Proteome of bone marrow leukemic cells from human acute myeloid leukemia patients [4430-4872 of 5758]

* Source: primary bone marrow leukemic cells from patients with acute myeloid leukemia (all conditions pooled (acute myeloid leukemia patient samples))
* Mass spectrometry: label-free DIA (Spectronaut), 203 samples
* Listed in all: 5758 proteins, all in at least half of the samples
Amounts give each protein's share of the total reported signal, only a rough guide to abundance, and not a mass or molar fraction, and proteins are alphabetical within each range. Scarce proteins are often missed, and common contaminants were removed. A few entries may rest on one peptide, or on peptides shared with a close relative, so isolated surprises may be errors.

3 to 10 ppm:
gene_name,accession,protein_name
AAGAB,Q6PD74,Alpha- and gamma-adaptin-binding protein p34
AAR2,Q9Y312,Protein AAR2 homolog
ACBD5,Q5T8D3,Acyl-CoA-binding domain-containing protein 5
ACOX3,O15254,Peroxisomal acyl-coenzyme A oxidase 3
ACTR8,Q9H981,Actin-related protein 8
ADAP1,O75689,Arf-GAP with dual PH domain-containing protein 1
AFG1L,Q8WV93,AFG1-like ATPase
AFTPH,Q6ULP2,Aftiphilin
AKAP7,Q9P0M2,A-kinase anchor protein 7 isoform gamma
ALG12,Q9BV10,"Dol-P-Man:Man(7)GlcNAc(2)-PP-Dol alpha-1,6-mannosyltransferase"
ANKLE2,Q86XL3,Ankyrin repeat and LEM domain-containing protein 2
ANKRD28,O15084,Serine/threonine-protein phosphatase 6 regulatory ankyrin repeat subunit A
APCS,P02743,Serum amyloid P-component
APOA2,P02652,Apolipoprotein A-II
APOBEC3B,Q9UH17,DNA dC->dU-editing enzyme APOBEC-3B
APOL3,O95236,Apolipoprotein L3
APP,P05067,Amyloid-beta precursor protein
APTX,Q7Z2E3,Aprataxin
ARG1,P05089,Arginase-1
ARID4A,P29374,AT-rich interactive domain-containing protein 4A
ARL11,Q969Q4,ADP-ribosylation factor-like protein 11
ARL2BP,Q9Y2Y0,ADP-ribosylation factor-like protein 2-binding protein
ARMC6,Q6NXE6,Armadillo repeat-containing protein 6
ARRDC1,Q8N5I2,Arrestin domain-containing protein 1
ARSD,P51689,Arylsulfatase D
ASF1B,Q9NVP2,Histone chaperone ASF1B
ATF7IP,Q6VMQ6,Activating transcription factor 7-interacting protein 1
ATPAF2,Q8N5M1,ATP synthase mitochondrial F1 complex assembly factor 2
B3GNT2,Q9NY97,"N-acetyllactosaminide beta-1,3-N-acetylglucosaminyltransferase 2"
B4GALT7,Q9UBV7,"Beta-1,4-galactosyltransferase 7"
BCAP29,Q9UHQ4,B-cell receptor-associated protein 29
BCAS3,Q9H6U6,BCAS3 microtubule associated cell migration factor
BIRC6,Q9NR09,Dual E2 ubiquitin-conjugating enzyme/E3 ubiquitin-protein ligase BIRC6
BLTP2,Q14667,Bridge-like lipid transfer protein family member 2
BMP2K,Q9NSY1,BMP-2-inducible protein kinase
BNIP2,Q12982,BCL2/adenovirus E1B 19 kDa protein-interacting protein 2
BOLA1,Q9Y3E2,BolA-like protein 1
BRD1,O95696,Bromodomain-containing protein 1
BRD7,Q9NPI1,Bromodomain-containing protein 7
C17orf75,Q9HAS0,Protein Njmu-R1
C1orf50,Q9BV19,Uncharacterized protein C1orf50
C2CD2L,O14523,Phospholipid transfer protein C2CD2L
C8orf33,Q9H7E9,UPF0488 protein C8orf33
CA5B,Q9Y2D0,"Carbonic anhydrase 5B, mitochondrial"
CABIN1,Q9Y6J0,Calcineurin-binding protein cabin-1
CACTIN,Q8WUQ7,Splicing factor Cactin
CAMKK2,Q96RR4,Calcium/calmodulin-dependent protein kinase kinase 2
CANT1,Q8WVQ1,Soluble calcium-activated nucleotidase 1
CARD8,Q9Y2G2,Caspase recruitment domain-containing protein 8
CASC3,O15234,Protein CASC3
CASP2,P42575,Caspase-2
CC2D1B,Q5T0F9,Coiled-coil and C2 domain-containing protein 1B
CCM2,Q9BSQ5,Cerebral cavernous malformations 2 protein
CD4,P01730,T-cell surface glycoprotein CD4
CD8A,P01732,T-cell surface glycoprotein CD8 alpha chain
CD93,Q9NPY3,Complement component C1q receptor
CDK12,Q9NYV4,Cyclin-dependent kinase 12
CDK13,Q14004,Cyclin-dependent kinase 13
CDK19,Q9BWU1,Cyclin-dependent kinase 19
CDK7,P50613,Cyclin-dependent kinase 7
CDKN2C,P42773,Cyclin-dependent kinase 4 inhibitor C
CEP43,O95684,Centrosomal protein 43
CERT1,Q9Y5P4,Ceramide transfer protein
CETN3,O15182,Centrin-3
CHAF1B,Q13112,Chromatin assembly factor 1 subunit B
CHD8,Q9HCK8,Chromodomain-helicase-DNA-binding protein 8
CHMP2B,Q9UQN3,Charged multivesicular body protein 2b
CHMP7,Q8WUX9,Charged multivesicular body protein 7
CHST12,Q9NRB3,Carbohydrate sulfotransferase 12
CLASP2,O75122,CLIP-associating protein 2
CLIP2,Q9UDT6,CAP-Gly domain-containing linker protein 2
CLN5,O75503,Bis(monoacylglycero)phosphate synthase CLN5
CNOT10,Q9H9A5,CCR4-NOT transcription complex subunit 10
CNOT6L,Q96LI5,CCR4-NOT transcription complex subunit 6-like
COG2,Q14746,Conserved oligomeric Golgi complex subunit 2
COIL,P38432,Coilin
COL2A1,P02458,Collagen alpha-1(II) chain
COL6A1,P12109,Collagen alpha-1(VI) chain
COQ3,Q9NZJ6,"Ubiquinone biosynthesis O-methyltransferase, mitochondrial"
COQ6,Q9Y2Z9,"Ubiquinone biosynthesis monooxygenase COQ6, mitochondrial"
COX6A1,P12074,"Cytochrome c oxidase subunit 6A1, mitochondrial"
CPA3,P15088,Mast cell carboxypeptidase A
CPQ,Q9Y646,Carboxypeptidase Q
CR1,P17927,Complement receptor type 1
CRELD2,Q6UXH1,Protein disulfide isomerase CRELD2
CRYBG1,Q9Y4K1,Beta/gamma crystallin domain-containing protein 1
CSNK1D/CSNK1E,P48730,Casein kinase I isoform delta
CTNNA1,P35221,Catenin alpha-1
CUX1,P39880,Homeobox protein cut-like 1
CYLD,Q9NQC7,Ubiquitin carboxyl-terminal hydrolase CYLD
DAG1,Q14118,Dystroglycan 1
DAXX,Q9UER7,Death domain-associated protein 6
DCAF1,Q9Y4B6,DDB1- and CUL4-associated factor 1
DCAF11,Q8TEB1,DDB1- and CUL4-associated factor 11
DCAF16,Q9NXF7,DDB1- and CUL4-associated factor 16
DCTN6,O00399,Dynactin subunit 6
DCUN1D5,Q9BTE7,DCN1-like protein 5
DDX31,Q9H8H2,ATP-dependent DNA helicase DDX31
DDX3Y,O15523,ATP-dependent RNA helicase DDX3Y
DDX49,Q9Y6V7,Probable ATP-dependent RNA helicase DDX49
DDX55,Q8NHQ9,ATP-dependent RNA helicase DDX55
DECR2,Q9NUI1,"Peroxisomal 2,4-dienoyl-CoA reductase [(3E)-enoyl-CoA-producing]"
DENND1A,Q8TEH3,DENN domain-containing protein 1A
DENND1C,Q8IV53,DENN domain-containing protein 1C
DENND4B,O75064,DENN domain-containing protein 4B
DENND4C,Q5VZ89,DENN domain-containing protein 4C
DHFR,P00374,Dihydrofolate reductase
DHRS7B,Q6IAN0,Dehydrogenase/reductase SDR family member 7B
DHX29,Q7Z478,ATP-dependent RNA helicase DHX29
DHX8,Q14562,ATP-dependent RNA helicase DHX8
DIPK2A,Q8NDZ4,Divergent protein kinase domain 2A
DMXL2,Q8TDJ6,DmX-like protein 2
DNAAF5,Q86Y56,Dynein axonemal assembly factor 5
DNAJB12,Q9NXW2,DnaJ homolog subfamily B member 12
DNTTIP1,Q9H147,Deoxynucleotidyltransferase terminal-interacting protein 1
DOCK5,Q9H7D0,Dedicator of cytokinesis protein 5
DPY19L3,Q6ZPD9,Protein C-mannosyl-transferase DPY19L3
DYNLT1,P63172,Dynein light chain Tctex-type 1
EEF1A2,Q05639,Elongation factor 1-alpha 2
EFR3A,Q14156,Protein EFR3 homolog A
EIF1AD,Q8N9N8,Probable RNA-binding protein EIF1AD
EIF2B2,P49770,Translation initiation factor eIF2B subunit beta
EIF4E3,Q8N5X7,Eukaryotic translation initiation factor 4E type 3
EMC10,Q5UCC4,ER membrane protein complex subunit 10
ENO2,P09104,Gamma-enolase
EOGT,Q5NDL2,EGF domain-specific O-linked N-acetylglucosamine transferase
EP400,Q96L91,E1A-binding protein p400
EPM2AIP1,Q7L775,EPM2A-interacting protein 1
ERBIN,Q96RT1,Erbin
ERC1,Q8IUD2,ELKS/Rab6-interacting/CAST family member 1
EXOC8,Q8IYI6,Exocyst complex component 8
EXOG,Q9Y2C4,"Nuclease EXOG, mitochondrial"
EZH2,Q15910,Histone-lysine N-methyltransferase EZH2
F8A1,P23610,40-kDa huntingtin-associated protein
FADS2,O95864,Acyl-CoA 6-desaturase
FAM234A,Q9H0X4,Protein FAM234A
FAM241A,Q8N8J7,Uncharacterized protein FAM241A
FAM91A1,Q658Y4,Protein FAM91A1
FASTKD5,Q7L8L6,"FAST kinase domain-containing protein 5, mitochondrial"
FCSK,Q8N0W3,L-fucose kinase
FLT3,P36888,Receptor-type tyrosine-protein kinase FLT3
FOXP1,Q9H334,Forkhead box protein P1
FPGT,O14772,Fucose-1-phosphate guanylyltransferase
GABPB1,Q06547,GA-binding protein subunit beta-1
GBP4,Q96PP9,Guanylate-binding protein 4
GFER,P55789,FAD-linked sulfhydryl oxidase ALR
GID8,Q9NWU2,Glucose-induced degradation protein 8 homolog
GINS4,Q9BRT9,DNA replication complex GINS protein SLD5
GLE1,Q53GS7,mRNA export factor GLE1
GMFB,P60983,Glia maturation factor beta
GNE,Q9Y223,Bifunctional UDP-N-acetylglucosamine 2-epimerase/N-acetylmannosamine kinase
GOLGA5,Q8TBA6,Golgin subfamily A member 5
GOLGB1,Q14789,Golgin subfamily B member 1
GPATCH8,Q9UKJ3,G patch domain-containing protein 8
GPR180,Q86V85,Integral membrane protein GPR180
GPS2,Q13227,G protein pathway suppressor 2
GPSM1,Q86YR5,G-protein-signaling modulator 1
GTF2H1,P32780,General transcription factor IIH subunit 1
GTF2H3,Q13889,General transcription factor IIH subunit 3
GTF2H4,Q92759,General transcription factor IIH subunit 4
HAAO,P46952,"3-hydroxyanthranilate 3,4-dioxygenase"
HACL1,Q9UJ83,2-hydroxyacyl-CoA lyase 1
HEATR5B,Q9P2D3,HEAT repeat-containing protein 5B
HECTD1,Q9ULT8,E3 ubiquitin-protein ligase HECTD1
HERC2,O95714,E3 ubiquitin-protein ligase HERC2
HIP1,O00291,Huntingtin-interacting protein 1
HIRA,P54198,Protein HIRA
HIRIP3,Q9BW71,HIRA-interacting protein 3
HMG20B,Q9P0W2,SWI/SNF-related matrix-associated actin-dependent regulator of chromatin subfamily E member 1-related
HMGXB4,Q9UGU5,HMG domain-containing protein 4
HNMT,P50135,Histamine N-methyltransferase
HPS6,Q86YV9,BLOC-2 complex member HPS6
HSD17B7,P56937,3-keto-steroid reductase/17-beta-hydroxysteroid dehydrogenase 7
HSDL1,Q3SXM5,Inactive hydroxysteroid dehydrogenase-like protein 1
HTT,P42858,Huntingtin
HUS1,O60921,Checkpoint protein HUS1
HYI,Q5T013,Putative hydroxypyruvate isomerase
IFNGR1,P15260,Interferon gamma receptor 1
IFT25,Q9Y547,Intraflagellar transport protein 25 homolog
ING5,Q8WYH8,Inhibitor of growth protein 5
IPO8,O15397,Importin-8
ISCU,Q9H1K1,Iron-sulfur cluster assembly enzyme ISCU
ITSN2,Q9NZM3,Intersectin-2
JAK2,O60674,Tyrosine-protein kinase JAK2
JMJD6,Q6NYC1,Bifunctional arginine demethylase and lysyl-hydroxylase JMJD6
KDM2A,Q9Y2K7,Lysine-specific demethylase 2A
KIAA0930,Q6ICG6,Uncharacterized protein KIAA0930
KIF22,Q14807,Kinesin-like protein KIF22
KMT2B,Q9UMN6,Histone-lysine N-methyltransferase 2B
KMT2D,O14686,Histone-lysine N-methyltransferase 2D
KPNA2,P52292,Importin subunit alpha-1
KPNA6,O60684,Importin subunit alpha-7
KRT18,P05783,"Keratin, type I cytoskeletal 18"
KTI12,Q96EK9,Protein KTI12 homolog
KYNU,Q16719,Kynureninase
LETMD1,Q6P1Q0,LETM1 domain-containing protein 1
LMBRD1,Q9NUN5,Lysosomal cobalamin transport escort protein LMBD1
LPCAT4,Q643R3,Lysophospholipid acyltransferase LPCAT4
LRCH1,Q9Y2L9,Leucine-rich repeat and calponin homology domain-containing protein 1
LRG1,P02750,Leucine-rich alpha-2-glycoprotein
LRIF1,Q5T3J3,Ligand-dependent nuclear receptor-interacting factor 1
LTV1,Q96GA3,Protein LTV1 homolog
LUZP1,Q86V48,Leucine zipper protein 1
MAEA,Q7L5Y9,E3 ubiquitin-protein transferase MAEA
MAN1B1,Q9UKM7,"Endoplasmic reticulum mannosyl-oligosaccharide 1,2-alpha-mannosidase"
MAN2C1,Q9NTJ4,Alpha-mannosidase 2C1
MAP1A,P78559,Microtubule-associated protein 1A
MAP4K2,Q12851,Mitogen-activated protein kinase kinase kinase kinase 2
MAP4K4,O95819,Mitogen-activated protein kinase kinase kinase kinase 4
MAP7,Q14244,Ensconsin
MARS2,Q96GW9,"Methionine--tRNA ligase, mitochondrial"
ME3,Q16798,"NADP-dependent malic enzyme, mitochondrial"
MED16,Q9Y2X0,Mediator of RNA polymerase II transcription subunit 16
MED23,Q9ULK4,Mediator of RNA polymerase II transcription subunit 23
MED24,O75448,Mediator of RNA polymerase II transcription subunit 24
MED27,Q6P2C8,Mediator of RNA polymerase II transcription subunit 27
MED30,Q96HR3,Mediator of RNA polymerase II transcription subunit 30
MED4,Q9NPJ6,Mediator of RNA polymerase II transcription subunit 4
MED6,O75586,Mediator of RNA polymerase II transcription subunit 6
MED8,Q96G25,Mediator of RNA polymerase II transcription subunit 8
MEST,Q5EB52,Mesoderm-specific transcript homolog protein
METTL1,Q9UBP6,tRNA (guanine-N(7)-)-methyltransferase
METTL14,Q9HCE5,N(6)-adenosine-methyltransferase non-catalytic subunit METTL14
MGA,Q8IWI9,MAX gene-associated protein
MICALL1,Q8N3F8,MICAL-like protein 1
MINDY1,Q8N5J2,Ubiquitin carboxyl-terminal hydrolase MINDY-1
MORC2,Q9Y6X9,ATPase MORC2
MORC3,Q14149,MORC family CW-type zinc finger protein 3
MRPL51,Q4U2R6,Large ribosomal subunit protein mL51
MTARC1,Q5VT66,Mitochondrial amidoxime-reducing component 1
MTHFS,P49914,5-formyltetrahydrofolate cyclo-ligase
MTIF2,P46199,"Translation initiation factor IF-2, mitochondrial"
MTMR1,Q13613,Phosphatidylinositol-3-phosphate phosphatase MTMR1
MTMR12,Q9C0I1,Myotubularin-related protein 12
MTMR14,Q8NCE2,"Phosphatidylinositol-3,5-bisphosphate 3-phosphatase MTMR14"
MTMR9,Q96QG7,Myotubularin-related protein 9
MXRA7,P84157,Matrix-remodeling-associated protein 7
MYD88,Q99836,Myeloid differentiation primary response protein MyD88
MYO1C,O00159,Unconventional myosin-Ic
MYO5A,Q9Y4I1,Unconventional myosin-Va
NAXD,Q8IW45,ATP-dependent (S)-NAD(P)H-hydrate dehydratase
NCAPD2,Q15021,Condensin complex subunit 1
NCOA7,Q8NI08,Nuclear receptor coactivator 7
NDC1,Q9BTX1,Nucleoporin NDC1
NEPRO,Q6NW34,Nucleolus and neural progenitor protein
NFATC1,O95644,"Nuclear factor of activated T-cells, cytoplasmic 1"
NIN,Q8N4C6,Ninein
NKAP,Q8N5F7,NF-kappa-B-activating protein
NKTR,P30414,NK-tumor recognition protein
NME7,Q9Y5B8,Nucleoside diphosphate kinase homolog 7
NMNAT3,Q96T66,Nicotinamide/nicotinic acid mononucleotide adenylyltransferase 3
NSD2,O96028,Histone-lysine N-methyltransferase NSD2
NSMAF,Q92636,Protein FAN
NT5C3A,Q9H0P0,Cytosolic 5'-nucleotidase 3A
NTHL1,P78549,Endonuclease III-like protein 1
NUBPL,Q8TB37,Iron-sulfur cluster transfer protein NUBPL
NUDCD3,Q8IVD9,NudC domain-containing protein 3
NUDT16L1,Q9BRJ7,Tudor-interacting repair regulator protein
NUDT9,Q9BW91,"ADP-ribose pyrophosphatase, mitochondrial"
ODR4,Q5SWX8,Protein odr-4 homolog
ORC4,O43929,Origin recognition complex subunit 4
OSCAR,Q8IYS5,Osteoclast-associated immunoglobulin-like receptor
OXLD1,Q5BKU9,Oxidoreductase-like domain-containing protein 1
PACS2,Q86VP3,Phosphofurin acidic cluster sorting protein 2
PAN2,Q504Q3,PAN2-PAN3 deadenylation complex catalytic subunit PAN2
PANK4,Q9NVE7,4'-phosphopantetheine phosphatase
PARL,Q9H300,"Presenilin-associated rhomboid-like protein, mitochondrial"
PARP10,Q53GL7,Protein mono-ADP-ribosyltransferase PARP10
PARP14,Q460N5,Protein mono-ADP-ribosyltransferase PARP14
PARP16,Q8N5Y8,Protein mono-ADP-ribosyltransferase PARP16
PARP4,Q9UKK3,Protein mono-ADP-ribosyltransferase PARP4
PARP9,Q8IXQ6,Protein mono-ADP-ribosyltransferase PARP9
PAXIP1,Q6ZW49,PAX-interacting protein 1
PCID2,Q5JVF3,PCI domain-containing protein 2
PDK2,Q15119,"[Pyruvate dehydrogenase (acetyl-transferring)] kinase isozyme 2, mitochondrial"
PDZD8,Q8NEN9,PDZ domain-containing protein 8
PELO,Q9BRX2,Protein pelota homolog
PEX16,Q9Y5Y5,Peroxisomal membrane protein PEX16
PGM3,O95394,Phosphoacetylglucosamine mutase
PHF11,Q9UIL8,PHD finger protein 11
PHF2,O75151,Lysine-specific demethylase PHF2
PHKA2,P46019,"Phosphorylase b kinase regulatory subunit alpha, liver isoform"
PIGBOS1,A0A0B4J2F0,Protein PIGBOS1
PIK3CB,P42338,"Phosphatidylinositol 4,5-bisphosphate 3-kinase catalytic subunit beta isoform"
PINX1,Q96BK5,PIN2/TERF1-interacting telomerase inhibitor 1
PISD,Q9UG56,"Phosphatidylserine decarboxylase proenzyme, mitochondrial"
PKLR,P30613,Pyruvate kinase PKLR
PLPP6,Q8IY26,Polyisoprenoid diphosphate/phosphate phosphohydrolase PLPP6
PLXDC2,Q6UX71,Plexin domain-containing protein 2
POLG,P54098,DNA polymerase subunit gamma-1
POLR3A,O14802,DNA-directed RNA polymerase III subunit RPC1
PPP2R5E,Q16537,Serine/threonine-protein phosphatase 2A 56 kDa regulatory subunit epsilon isoform
PPP6R2,O75170,Serine/threonine-protein phosphatase 6 regulatory subunit 2
PPTC7,Q8NI37,Protein phosphatase PTC7 homolog
PRIM1,P49642,DNA primase small subunit
PRKACA,P17612,cAMP-dependent protein kinase catalytic subunit alpha
PRKAG1,P54619,5'-AMP-activated protein kinase subunit gamma-1
PSMB5,P28074,Proteasome subunit beta type-5
PSMD14,O00487,26S proteasome non-ATPase regulatory subunit 14
PSME4,Q14997,Proteasome activator complex subunit 4
PSMG3,Q9BT73,Proteasome assembly chaperone 3
PTDSS2,Q9BVG9,Phosphatidylserine synthase 2
PTPN9,P43378,Tyrosine-protein phosphatase non-receptor type 9
PTRH1,Q86Y79,Peptidyl-tRNA hydrolase
PTX3,P26022,Pentraxin-related protein PTX3
PUM1,Q14671,Pumilio homolog 1
PYCR1,P32322,"Pyrroline-5-carboxylate reductase 1, mitochondrial"
PYCR3,Q53H96,Pyrroline-5-carboxylate reductase 3
Q6ZSR9,Q6ZSR9,Uncharacterized protein FLJ45252
RAMAC,Q9BTL3,RNA guanine-N7 methyltransferase activating subunit
RANBP10,Q6VN20,Ran-binding protein 10
RANBP9,Q96S59,Ran-binding protein 9
RASA1,P20936,Ras GTPase-activating protein 1
RASSF5,Q8WWW0,Ras association domain-containing protein 5
RBBP6,Q7Z6E9,E3 ubiquitin-protein ligase RBBP6
RBM4B,Q9BQ04,RNA-binding protein 4B
RBMS1,P29558,"RNA-binding motif, single-stranded-interacting protein 1"
RBPJ,Q06330,Recombining binding protein suppressor of hairless
REEP4,Q9H6H4,Receptor expression-enhancing protein 4
RIMOC1,A6NDU8,RAB7A-interacting MON1-CCZ1 complex subunit 1
RIN3,Q8TB24,Ras and Rab interactor 3
RINT1,Q6NUQ1,RAD50-interacting protein 1
RMND5A,Q9H871,E3 ubiquitin-protein transferase RMND5A
RNF114,Q9Y508,E3 ubiquitin-protein ligase RNF114
RNF170,Q96K19,E3 ubiquitin-protein ligase RNF170
RNF31,Q96EP0,E3 ubiquitin-protein ligase RNF31
RNGTT,O60942,mRNA-capping enzyme
RPS6KB2,Q9UBS0,Ribosomal protein S6 kinase beta-2
RSL24D1,Q9UHA3,Probable ribosome biogenesis protein RLP24
RWDD1,Q9H446,RWD domain-containing protein 1
RXRB,P28702,Retinoic acid receptor RXR-beta
SBNO1,A3KN83,Protein strawberry notch homolog 1
SCOC,Q9UIL1,Short coiled-coil protein
SDHC,Q99643,"Succinate dehydrogenase cytochrome b560 subunit, mitochondrial"
SDR39U1,Q9NRG7,Epimerase family protein SDR39U1
SELENBP1,Q13228,Methanethiol oxidase
SEMA4A,Q9H3S1,Semaphorin-4A
SERF2,P84101,Small EDRK-rich factor 2
SETD1B,Q9UPS6,Histone-lysine N-methyltransferase SETD1B
SETX,Q7Z333,Probable helicase senataxin
SGK3,Q96BR1,Serine/threonine-protein kinase Sgk3
SHTN1,A0MZ66,Shootin-1
SIL1,Q9H173,Nucleotide exchange factor SIL1
SIRT3,Q9NTG7,"NAD-dependent protein deacetylase sirtuin-3, mitochondrial"
SLC12A9,Q9BXP2,Solute carrier family 12 member 9
SLC25A19,Q9HC21,Mitochondrial thiamine pyrophosphate carrier
SLC27A4,Q6P1M0,Long-chain fatty acid transport protein 4
SLC35F6,Q8N357,Solute carrier family 35 member F6
SLC67A1,Q96BI1,Solute carrier family 67 member A1
SLC9A1,P19634,Sodium/hydrogen exchanger 1
SLC9A6,Q92581,Sodium/hydrogen exchanger 6
SLMAP,Q14BN4,Sarcolemmal membrane-associated protein
SMAD4,Q13485,Mothers against decapentaplegic homolog 4
SMARCAD1,Q9H4L7,SWI/SNF-related matrix-associated actin-dependent regulator of chromatin subfamily A containing DEAD/H box 1
SNX4,O95219,Sorting nexin-4
SPEN,Q96T58,Msx2-interacting protein
SRGAP2,O75044,SLIT-ROBO Rho GTPase-activating protein 2
STAM2,O75886,Signal transducing adapter molecule 2
STAU1,O95793,Double-stranded RNA-binding protein Staufen homolog 1
STK17B,O94768,Serine/threonine-protein kinase 17B
STK38L,Q9Y2H1,Serine/threonine-protein kinase 38-like
STX16,O14662,Syntaxin-16
STX18,Q9P2W9,Syntaxin-18
SUN1,O94901,SUN domain-containing protein 1
SUSD1,Q6UWL2,Sushi domain-containing protein 1
TAB1,Q15750,TGF-beta-activated kinase 1 and MAP3K7-binding protein 1
TAMM41,Q96BW9,"Phosphatidate cytidylyltransferase, mitochondrial"
TBC1D1,Q86TI0,TBC1 domain family member 1
TBC1D10B,Q4KMP7,TBC1 domain family member 10B
TBC1D22A,Q8WUA7,TBC1 domain family member 22A
TBC1D23,Q9NUY8,TBC1 domain family member 23
TBCEL,Q5QJ74,Tubulin-specific chaperone cofactor E-like protein
TCEAL4,Q96EI5,Transcription elongation factor A protein-like 4
TCF20,Q9UGU0,Transcription factor 20
TCF25,Q9BQ70,Ribosome quality control complex subunit TCF25
TCF4,P15884,Transcription factor 4
TELO2,Q9Y4R8,Telomere length regulation protein TEL2 homolog
TEX2,Q8IWB9,Testis-expressed protein 2
TGFBRAP1,Q8WUH2,Transforming growth factor-beta receptor-associated protein 1
TGM2,P21980,Protein-glutamine gamma-glutamyltransferase 2
THAP12,O43422,52 kDa repressor of the inhibitor of the protein kinase
TIMMDC1,Q9NPL8,"Complex I assembly factor TIMMDC1, mitochondrial"
TLR8,Q9NR97,Toll-like receptor 8
TMBIM1,Q969X1,Protein lifeguard 3
TMEM223,A0PJW6,Transmembrane protein 223
TMEM68,Q96MH6,DGAT1/2-independent enzyme synthesizing storage lipids
TMUB2,Q71RG4,Transmembrane and ubiquitin-like domain-containing protein 2
TMX2,Q9Y320,Thioredoxin-related transmembrane protein 2
TNIP1,Q15025,TNFAIP3-interacting protein 1
TRAF6,Q9Y4K3,TNF receptor-associated factor 6
TRAFD1,O14545,TRAF-type zinc finger domain-containing protein 1
TRAPPC11,Q7Z392,Trafficking protein particle complex subunit 11
TRAPPC9,Q96Q05,Trafficking protein particle complex subunit 9
TRIM11,Q96F44,E3 ubiquitin-protein ligase TRIM11
TRIM24,O15164,Transcription intermediary factor 1-alpha
TRIM26,Q12899,Tripartite motif-containing protein 26
TRIM41,Q8WV44,E3 ubiquitin-protein ligase TRIM41
TTC38,Q5R3I4,Tetratricopeptide repeat protein 38
TXLNG,Q9NUQ3,Gamma-taxilin
TXNDC9,O14530,Thioredoxin domain-containing protein 9
TYK2,P29597,Non-receptor tyrosine-protein kinase TYK2
TYMS,P04818,Thymidylate synthase
UAP1,Q16222,UDP-N-acetylhexosamine pyrophosphorylase
UBAC1,Q9BSL1,Ubiquitin-associated domain-containing protein 1
UBAP2,Q5T6F2,Ubiquitin-associated protein 2
UBE2G2,P60604,Ubiquitin-conjugating enzyme E2 G2
UBE3C,Q15386,Ubiquitin-protein ligase E3C
UBE4B,O95155,Ubiquitin conjugation factor E4 B
UBFD1,O14562,Ubiquitin domain-containing protein UBFD1
UBR5,O95071,E3 ubiquitin-protein ligase UBR5
UCKL1,Q9NWZ5,Uridine-cytidine kinase-like 1
UIMC1,Q96RL1,BRCA1-A complex subunit RAP80
UNC119B,A6NIH7,Protein unc-119 homolog B
UPP1,Q16831,Uridine phosphorylase 1
UQCC4,Q4G0I0,Ubiquinol-cytochrome c reductase complex assembly factor 4
URM1,Q9BTM9,Ubiquitin-related modifier 1
USP4,Q13107,Ubiquitin carboxyl-terminal hydrolase 4
VARS2,Q5ST30,"Valine--tRNA ligase, mitochondrial"
VIPAS39,Q9H9C1,Spermatogenesis-defective protein 39 homolog
VPS13A,Q96RL7,Intermembrane lipid transfer protein VPS13A
VPS28,Q9UK41,Vacuolar protein sorting-associated protein 28 homolog
VPS41,P49754,Vacuolar protein sorting-associated protein 41 homolog
VPS52,Q8N1B4,Vacuolar protein sorting-associated protein 52 homolog
VPS8,Q8N3P4,Vacuolar protein sorting-associated protein 8 homolog
VWF,P04275,von Willebrand factor
WAC,Q9BTA9,WW domain-containing adapter protein with coiled-coil
WARS2,Q9UGM6,"Tryptophan--tRNA ligase, mitochondrial"
WDFY4,Q6ZS81,WD repeat- and FYVE domain-containing protein 4
WDR13,Q9H1Z4,WD repeat-containing protein 13
WDR24,Q96S15,GATOR2 complex protein WDR24
YAF2,Q8IY57,YY1-associated factor 2
ZC3HAV1L,Q96H79,Zinc finger CCCH-type antiviral protein 1-like
ZCCHC17,Q9NP64,Zinc finger CCHC domain-containing protein 17
ZCCHC3,Q9NUD5,Zinc finger CCHC domain-containing protein 3
ZGPAT,Q8N5A5,Zinc finger CCCH-type with G patch domain-containing protein
ZMYM2,Q9UBW7,Zinc finger MYM-type protein 2
ZNF24,P17028,Zinc finger protein 24
ZNF318,Q5VUA4,Zinc finger protein 318
ZNF512B,Q96KM6,Zinc finger protein 512B
ZNF598,Q86UK7,E3 ubiquitin-protein ligase ZNF598
ZNF622,Q969S3,Cytoplasmic 60S subunit biogenesis factor ZNF622
ZNF687,Q8N1G0,Zinc finger protein 687
ZNF800,Q2TB10,Zinc finger protein 800